**N-carbamoylputrescine amidase (CPA), Arabidopsis thaliana [Q8VYF5]**

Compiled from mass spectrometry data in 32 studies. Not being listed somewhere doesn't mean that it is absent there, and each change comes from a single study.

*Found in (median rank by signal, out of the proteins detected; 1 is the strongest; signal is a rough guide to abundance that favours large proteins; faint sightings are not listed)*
- seed  no. 1200 of 7800 (1 study)
- root  no. 1600 of 4700 (4 studies, 1500 to 4400)
- seedling  no. 2000 of 5000 (10 studies, middle half 1900 to 2400)
- leaf  no. 1900 of 3500 (4 studies, 1500 to 2400)
- cell suspension culture  no. 2200 of 4800 (1 study)
- rosette  no. 1600 of 2500 (1 study)
- shoot  no. 2300 of 4400 (3 studies, 2100 to 4100)
- whole plant  no. 2500 of 4600 (4 studies, 1500 to 6500)
- cultured cells  no. 2700 of 5100 (2 studies, 1300 to 4100)
- leaf epidermis  no. 2600 of 3700 (1 study)

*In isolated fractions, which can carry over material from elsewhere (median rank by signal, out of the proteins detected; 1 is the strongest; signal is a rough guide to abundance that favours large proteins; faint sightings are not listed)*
- hypocotyl, cytosol  no. 840 of 2900 (1 study)

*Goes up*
- seeds of Arabidopsis thaliana accession Cvi-0 vs seeds of Arabidopsis thaliana accession Col-0; Cvi-0 vs Col-0, imbibed seeds, monosomal fraction: 4× (n=3)
- Arabidopsis thaliana plants; nitrogen starvation vs control with nitrogen, in atg7 knockout: 1.5× (n=4)

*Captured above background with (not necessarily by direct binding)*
- streptavidin pull-downs from roots of Arabidopsis thaliana seedlings fed biotin; CASP1-TurboID vs cytosolic TurboID: quantified only in CASP1-TurboID (n=3)
- m7GTP cap pull-downs from whole wild-type Col-0 Arabidopsis thaliana plants vs blank agarose bead pull-downs from whole wild-type Col-0 Arabidopsis thaliana plants; m7GTP cap pull-down vs blank agarose bead control, TuMV-infected: quantified only in WT TuMV cap (n=2)
- m7GTP cap pull-downs from whole eif4e1 knockout Arabidopsis thaliana plants vs blank agarose bead pull-downs from whole eif4e1 knockout Arabidopsis thaliana plants; m7GTP cap pull-down vs blank agarose bead control, TuMV-infected: quantified only in KO TuMV cap (n=2)